# OSJNBa0094F01.1 (Ribosomal protein S15), Oryza sativa

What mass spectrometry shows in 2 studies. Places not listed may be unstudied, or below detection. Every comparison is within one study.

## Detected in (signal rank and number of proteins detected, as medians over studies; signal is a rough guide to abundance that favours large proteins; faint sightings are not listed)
* seed: rank 660 of 6000 (1 study)
* leaf: rank 800 of 7700 (2 studies, 360 to 1200)

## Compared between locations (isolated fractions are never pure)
* Oryza sativa | seed vs leaf | 2.5-fold higher (n=3)